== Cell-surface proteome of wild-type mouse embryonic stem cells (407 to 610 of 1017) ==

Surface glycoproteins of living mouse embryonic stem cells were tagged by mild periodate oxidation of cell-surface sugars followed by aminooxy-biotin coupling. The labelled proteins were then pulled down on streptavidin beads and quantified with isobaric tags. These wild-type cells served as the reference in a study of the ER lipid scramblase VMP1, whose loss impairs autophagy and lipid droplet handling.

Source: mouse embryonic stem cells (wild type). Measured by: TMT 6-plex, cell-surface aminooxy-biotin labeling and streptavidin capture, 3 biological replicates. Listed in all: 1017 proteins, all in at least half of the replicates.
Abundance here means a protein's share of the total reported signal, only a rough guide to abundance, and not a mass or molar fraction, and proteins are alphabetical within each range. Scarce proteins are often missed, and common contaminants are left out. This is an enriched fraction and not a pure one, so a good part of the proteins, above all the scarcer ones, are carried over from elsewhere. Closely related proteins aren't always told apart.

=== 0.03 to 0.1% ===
* Atp5mk ATP synthase F(0) complex subunit k, mitochondrial  usual location: mitochondrion
* B4galt1 Beta-1,4-galactosyltransferase 1  usual location: Golgi and cell membrane
* Cct3 T-complex protein 1 subunit gamma  usual location: cytoplasm
* Cct6a/Cct6b T-complex protein 1 subunit zeta  usual location: cytoplasm
* Clcn3 H(+)/Cl(-) exchange transporter 3  usual location: cytoplasmic vesicle and secretory vesicle membrane
* Cox4i1 Cytochrome c oxidase subunit 4 isoform 1, mitochondrial  usual location: mitochondrion
* Creld1 Protein disulfide isomerase Creld1  usual location: membrane
* Ddx39a/Ddx39b ATP-dependent RNA helicase DDX39A  usual location: nucleus and cytoplasm
* Dnajc11 DnaJ homolog subfamily C member 11  usual location: mitochondrion
* Ecscr Endothelial cell-specific chemotaxis regulator  usual location: cell membrane and cytoplasm
* Eif5a Eukaryotic translation initiation factor 5A-1  usual location: cytoplasm and nucleus
* Epn2 Epsin-2  usual location: cytoplasm
* Fam234b Protein FAM234B  usual location: membrane and Golgi
* Fam3c Protein FAM3C  usual location: secreted and cytoplasmic vesicle
* Gab1 GRB2-associated-binding protein 1
* Galnt7 N-acetylgalactosaminyltransferase 7  usual location: Golgi
* Ggt1 Glutathione hydrolase 1 proenzyme  usual location: cell membrane
* Gldc Glycine dehydrogenase (decarboxylating), mitochondrial  usual location: mitochondrion
* Gria2/Gria4 Glutamate receptor 2  usual location: cell membrane and postsynaptic cell membrane
* Hsd17b4 Peroxisomal multifunctional enzyme type 2  usual location: peroxisome
* Hyal2 Hyaluronidase-2  usual location: cell membrane
* Idh2 Isocitrate dehydrogenase [NADP], mitochondrial  usual location: mitochondrion
* Ifitm2 Interferon-induced transmembrane protein 2  usual location: cell membrane and lysosome
* Immt MICOS complex subunit Mic60  usual location: mitochondrion
* Itgb3 Integrin beta-3  usual location: cell membrane and cell projection
* Lama5 Laminin subunit alpha-5  usual location: secreted and extracellular space
* Lmbrd1 Lysosomal cobalamin transport escort protein LMBD1  usual location: endoplasmic reticulum and lysosome
* Luc7l2 Putative RNA-binding protein Luc7-like 2  usual location: nucleus and nucleoplasm
* Mfsd10 Major facilitator superfamily domain-containing protein 10  usual location: nucleus and cell membrane
* Mgat1 Alpha-1,3-mannosyl-glycoprotein 2-beta-N-acetylglucosaminyltransferase  usual location: Golgi and cytoplasm
* Msh2 DNA mismatch repair protein Msh2  usual location: nucleus and chromosome
* Nagpa N-acetylglucosamine-1-phosphodiester alpha-N-acetylglucosaminidase  usual location: Golgi
* Napa Alpha-soluble NSF attachment protein  usual location: cell membrane
* Ndufv1 NADH dehydrogenase [ubiquinone] flavoprotein 1, mitochondrial  usual location: mitochondrion
* Orai1 Calcium release-activated calcium channel protein 1  usual location: cell membrane and basolateral cell membrane
* Parm1 Prostate androgen-regulated mucin-like protein 1 homolog  usual location: cell membrane and Golgi
* Pcyox1 Prenylcysteine oxidase 1  usual location: lysosome
* Pdia6 Protein disulfide-isomerase A6  usual location: endoplasmic reticulum and cell membrane
* Phb2 Prohibitin-2  usual location: mitochondrion and cytoplasm
* Pianp PILR alpha-associated neural protein  usual location: membrane
* Plpp3 Phospholipid phosphatase 3  usual location: cell membrane and basolateral cell membrane
* Ppp2r1a Serine/threonine-protein phosphatase 2A 65 kDa regulatory subunit A alpha isoform  usual location: cytoplasm and nucleus
* Prdx4 Peroxiredoxin-4  usual location: cytoplasm and endoplasmic reticulum
* Rab18 Ras-related protein Rab-18  usual location: endoplasmic reticulum and Golgi
* Rac3/Rac1/Rac2 Ras-related C3 botulinum toxin substrate 3  usual location: cytoplasm and endomembrane system
* Raet1a/Raet1b Retinoic acid early-inducible protein 1-alpha  usual location: cell membrane
* Rcc2 Protein RCC2  usual location: nucleus and nucleolus
* Scamp3 Secretory carrier-associated membrane protein 3  usual location: membrane
* Sec61b Protein transport protein Sec61 subunit beta  usual location: endoplasmic reticulum
* Slc26a6 Solute carrier family 26 member 6  usual location: cell membrane and apical cell membrane
* Slc35g1 Solute carrier family 35 member G1  usual location: cell membrane and endoplasmic reticulum
* Slc38a3 Sodium-coupled neutral amino acid transporter 3  usual location: cell membrane and basolateral cell membrane
* Slc39a4 Zinc transporter ZIP4  usual location: cell membrane and recycling endosome membrane
* Slc39a6 Zinc transporter ZIP6  usual location: cell membrane and cell projection
* Slc45a4 Solute carrier family 45 member 4  usual location: membrane
* Slc52a3 Solute carrier family 52, riboflavin transporter, member 3  usual location: cell membrane
* Slc5a6 Sodium-dependent multivitamin transporter  usual location: cell membrane and apical cell membrane
* Srsf4 Serine/arginine-rich splicing factor 4  usual location: nucleus
* Sucla2 Succinate--CoA ligase [ADP-forming] subunit beta, mitochondrial  usual location: mitochondrion
* Tbc1d10a TBC1 domain family member 10A  usual location: cell projection and microvillus
* Tcp1 T-complex protein 1 subunit alpha  usual location: cytoplasm and cytosol
* Timm23 Mitochondrial import inner membrane translocase subunit Tim23  usual location: mitochondrion
* Timm50 Mitochondrial import inner membrane translocase subunit TIM50  usual location: mitochondrion
* Tm9sf2 Transmembrane 9 superfamily member 2  usual location: endosome membrane and Golgi
* Tmem67 Meckelin  usual location: cell membrane and endoplasmic reticulum
* Tspan31 Tetraspanin-31  usual location: membrane
* Tubb4b/Tubb4a Tubulin beta-4B chain  usual location: cytoplasm and cytoskeleton
* Vnn1 Pantetheinase  usual location: cell membrane
* Yes1 Tyrosine-protein kinase Yes  usual location: cell membrane and cytoplasm
* Ywhag 14-3-3 protein gamma  usual location: cytoplasm and cytosol
* Ywhaz 14-3-3 protein zeta/delta  usual location: cytoplasm and melanosome

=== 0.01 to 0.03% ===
* Abce1 ATP-binding cassette sub-family E member 1  usual location: cytoplasm and mitochondrion
* Acaa1a/Acaa1b 3-ketoacyl-CoA thiolase A, peroxisomal  usual location: peroxisome
* Adam15 Disintegrin and metalloproteinase domain-containing protein 15  usual location: endomembrane system and cell junction
* Adcy9 Adenylate cyclase type 9  usual location: cell membrane
* Adgrg6 Adhesion G-protein coupled receptor G6  usual location: cell membrane
* Ahsa1 Activator of 90 kDa heat shock protein ATPase homolog 1  usual location: cytoplasm and cytosol
* Ak2 Adenylate kinase 2, mitochondrial  usual location: mitochondrion
* Alcam CD166 antigen  usual location: cell membrane and cell projection
* Ano9 Anoctamin-9  usual location: cell membrane and endoplasmic reticulum
* Atp6v0a1 V-type proton ATPase 116 kDa subunit a 1  usual location: cytoplasmic vesicle and clathrin-coated vesicle membrane
* Atraid All-trans retinoic acid-induced differentiation factor  usual location: nucleus and cell membrane
* Atrn Attractin  usual location: cell membrane
* B3gnt7 UDP-GlcNAc:betaGal beta-1,3-N-acetylglucosaminyltransferase 7  usual location: Golgi
* B4galt5 Beta-1,4-galactosyltransferase 5  usual location: Golgi
* Bmpr2 Bone morphogenetic protein receptor type-2  usual location: cell membrane
* Bpnt2 Golgi-resident adenosine 3',5'-bisphosphate 3'-phosphatase  usual location: Golgi
* Bzw1 eIF5-mimic protein 2
* Cad Multifunctional protein CAD  usual location: cytoplasm and nucleus
* Cand1 Cullin-associated NEDD8-dissociated protein 1  usual location: cytoplasm and nucleus
* Cct2 T-complex protein 1 subunit beta  usual location: cytoplasm
* Cct4 T-complex protein 1 subunit delta  usual location: cytoplasm and melanosome
* Cd55/Cd55b Complement decay-accelerating factor, GPI-anchored  usual location: cell membrane
* Cd68 Macrosialin  usual location: endosome membrane and lysosome
* Cisd1 CDGSH iron-sulfur domain-containing protein 1  usual location: mitochondrion
* Cltc Clathrin heavy chain 1  usual location: cytoplasmic vesicle membrane and membrane
* Cmtm7 CKLF-like MARVEL transmembrane domain-containing protein 7  usual location: membrane
* Cnn3 Calponin-3
* Cox5a Cytochrome c oxidase subunit 5A, mitochondrial  usual location: mitochondrion
* Cyb5r3 NADH-cytochrome b5 reductase 3  usual location: endoplasmic reticulum and mitochondrion
* Cyc1 Cytochrome c1, heme protein, mitochondrial  usual location: mitochondrion
* Dhcr7 7-dehydrocholesterol reductase  usual location: endoplasmic reticulum
* Ece1 Endothelin-converting enzyme 1  usual location: cell membrane
* Eef1b Elongation factor 1-beta
* Efcab14 EF-hand calcium-binding domain-containing protein 14
* Egfr Epidermal growth factor receptor  usual location: cell membrane and endoplasmic reticulum
* Emc8 ER membrane protein complex subunit 8  usual location: endoplasmic reticulum
* Emp2 Epithelial membrane protein 2  usual location: Golgi and cell membrane
* Ergic1 Endoplasmic reticulum-Golgi intermediate compartment protein 1  usual location: endoplasmic reticulum and Golgi
* Fgfr1 Fibroblast growth factor receptor 1  usual location: cell membrane and nucleus
* Fzd2 Frizzled-2  usual location: membrane and cell membrane
* Gars1 Glycine--tRNA ligase  usual location: cytoplasm and mitochondrion
* Gart Trifunctional purine biosynthetic protein adenosine-3
* Gnb2/Gnb4 Guanine nucleotide-binding protein G(I)/G(S)/G(T) subunit beta-2  usual location: cytoplasm and perinuclear region
* Gpr107 Protein GPR107  usual location: cell membrane and Golgi
* Grpel1 GrpE protein homolog 1, mitochondrial  usual location: mitochondrion
* H1-4 Histone H1.4  usual location: nucleus and chromosome
* Hacd3 Very-long-chain (3R)-3-hydroxyacyl-CoA dehydratase 3  usual location: endoplasmic reticulum
* Hadh Hydroxyacyl-coenzyme A dehydrogenase, mitochondrial  usual location: mitochondrion and nucleus
* Hnrnpa0 Heterogeneous nuclear ribonucleoprotein A0  usual location: nucleus
* Hnrnpa2b1 Heterogeneous nuclear ribonucleoproteins A2/B1  usual location: nucleus and nucleoplasm
* Hnrnpa3 Heterogeneous nuclear ribonucleoprotein A3  usual location: nucleus
* Hspa4 Heat shock 70 kDa protein 4  usual location: cytoplasm
* Idh3a Isocitrate dehydrogenase [NAD] subunit alpha, mitochondrial  usual location: mitochondrion
* Igsf8 Immunoglobulin superfamily member 8  usual location: cell membrane
* Itga1 Integrin alpha-1  usual location: membrane
* Lap3 Cytosol aminopeptidase  usual location: cytoplasm
* Ldha L-lactate dehydrogenase A chain  usual location: cytoplasm
* Lonp1 Lon protease homolog, mitochondrial  usual location: mitochondrion
* Lrp4 Low-density lipoprotein receptor-related protein 4  usual location: cell membrane
* Lrpprc Leucine-rich PPR motif-containing protein, mitochondrial  usual location: mitochondrion and nucleus
* Lrrc8a Volume-regulated anion channel subunit LRRC8A  usual location: cell membrane and lysosome
* Man1b1 Endoplasmic reticulum mannosyl-oligosaccharide 1,2-alpha-mannosidase  usual location: endoplasmic reticulum
* Maoa Amine oxidase [flavin-containing] A  usual location: mitochondrion
* Mat2a S-adenosylmethionine synthase isoform type-2
* Mcm5 DNA replication licensing factor MCM5  usual location: nucleus and chromosome
* Mcm6 DNA replication licensing factor MCM6  usual location: nucleus and chromosome
* Mcoln1 Mucolipin-1  usual location: late endosome membrane and lysosome
* Mfap3 Microfibril-associated glycoprotein 3  usual location: cell membrane
* Mgat2 Alpha-1,6-mannosyl-glycoprotein 2-beta-N-acetylglucosaminyltransferase  usual location: Golgi
* Mmp14 Matrix metalloproteinase-14  usual location: cell membrane and melanosome
* Mtch1 Mitochondrial carrier homolog 1  usual location: mitochondrion
* Mtco2 Cytochrome c oxidase subunit 2  usual location: mitochondrion
* Myadm Myeloid-associated differentiation marker  usual location: membrane
* Mybbp1a Myb-binding protein 1A  usual location: nucleus and nucleolus
* Myh9 Myosin-9  usual location: cytoplasm and cytoskeleton
* Nemp1 Nuclear envelope integral membrane protein 1  usual location: nucleus
* Niban2 Protein Niban 2  usual location: cytoplasm and cytosol
* Nsf Vesicle-fusing ATPase  usual location: cytoplasm
* Oas1a 2'-5'-oligoadenylate synthase 1A  usual location: cytoplasm and mitochondrion
* Pcbp2 Poly(rC)-binding protein 2  usual location: nucleus and cytoplasm
* Pcna Proliferating cell nuclear antigen  usual location: nucleus
* Pgk1/Pgk2 Phosphoglycerate kinase 1  usual location: cytoplasm and cytosol
* Plcb3 1-phosphatidylinositol 4,5-bisphosphate phosphodiesterase beta-3  usual location: cytoplasm and membrane
* Plscr1 Phospholipid scramblase 1  usual location: cell membrane and nucleus
* Prpf38b Pre-mRNA-splicing factor 38B  usual location: nucleus
* Ptges Prostaglandin E synthase  usual location: membrane and cytoplasm
* Pycr2/Pycr1 Pyrroline-5-carboxylate reductase 2  usual location: cytoplasm and mitochondrion
* Rab35 Ras-related protein Rab-35  usual location: cell membrane and membrane
* Rhbdf2 Inactive rhomboid protein 2  usual location: endoplasmic reticulum
* Rras2 Ras-related protein R-Ras2  usual location: cell membrane and Golgi
* Rtn1 Reticulon-1  usual location: endoplasmic reticulum and Golgi
* Scarb2 Lysosome membrane protein 2  usual location: lysosome
* Scp2 Sterol carrier protein 2  usual location: cytoplasm and peroxisome
* Sel1l Protein sel-1 homolog 1  usual location: endoplasmic reticulum
* Serinc3 Serine incorporator 3  usual location: cell membrane and Golgi
* Sfpq Splicing factor, proline- and glutamine-rich  usual location: nucleus and cytoplasm
* Shmt2 Serine hydroxymethyltransferase, mitochondrial  usual location: mitochondrion and cytoplasm
* Sigirr Single Ig IL-1-related receptor  usual location: membrane
* Slc12a9 Solute carrier family 12 member 9  usual location: cell membrane and lysosome
* Slc13a5 Na(+)/citrate cotransporter  usual location: cell membrane
* Slc15a4 Solute carrier family 15 member 4  usual location: lysosome and endosome membrane
* Slc6a1 Sodium- and chloride-dependent GABA transporter 1  usual location: cell membrane and presynapse
* Slc9a8 Sodium/hydrogen exchanger 8  usual location: Golgi and endosome
* Slco2a1 Solute carrier organic anion transporter family member 2A1  usual location: cell membrane and basal cell membrane
* Slco4a1 Solute carrier organic anion transporter family member 4A1  usual location: cell membrane
* Spcs2 Signal peptidase complex subunit 2  usual location: endoplasmic reticulum
* Spn Leukosialin  usual location: membrane and cell projection
* Sppl2a Signal peptide peptidase-like 2A  usual location: late endosome membrane and lysosome
* Ssr4 Translocon-associated protein subunit delta  usual location: endoplasmic reticulum
* Ssrp1 FACT complex subunit SSRP1  usual location: nucleus and chromosome
* Stoml2 Stomatin-like protein 2, mitochondrial  usual location: cell membrane and mitochondrion
* Sub1 Activated RNA polymerase II transcriptional coactivator p15  usual location: nucleus
* Surf4 Surfeit locus protein 4  usual location: endoplasmic reticulum and Golgi
* Tctn1 Tectonic-1  usual location: cytoplasm and cytoskeleton
* Tctn3 Tectonic-3  usual location: membrane
* Tecr Very-long-chain enoyl-CoA reductase  usual location: endoplasmic reticulum
* Thrap3 Thyroid hormone receptor-associated protein 3  usual location: nucleus and nucleoplasm
* Tm9sf1 Transmembrane 9 superfamily member 1  usual location: lysosome and cytoplasmic vesicle
* Tm9sf3 Transmembrane 9 superfamily member 3  usual location: membrane
* Tmco1 Calcium load-activated calcium channel  usual location: endoplasmic reticulum and Golgi
* Tmem11 Transmembrane protein 11, mitochondrial  usual location: mitochondrion
* Tmem237 Transmembrane protein 237  usual location: membrane and cell projection
* Tmtc3 Protein O-mannosyl-transferase TMTC3  usual location: membrane and endoplasmic reticulum
* Tmx3 Protein disulfide-isomerase TMX3  usual location: endoplasmic reticulum
* Tnfrsf8 Tumor necrosis factor receptor superfamily member 8  usual location: cell membrane
* Tnpo1/Tnpo2 Transportin-1  usual location: cytoplasm and nucleus
* Trim28 Transcription intermediary factor 1-beta  usual location: nucleus
* U2surp U2 snRNP-associated SURP motif-containing protein  usual location: nucleus
* Upp1 Uridine phosphorylase 1
* Vapa Vesicle-associated membrane protein-associated protein A  usual location: endoplasmic reticulum and cell membrane
* Vcp Transitional endoplasmic reticulum ATPase  usual location: cytoplasm and cytosol
* Xpo1 Exportin-1  usual location: cytoplasm and nucleus
* Zc3hav1 Zinc finger CCCH-type antiviral protein 1  usual location: cytoplasm and nucleus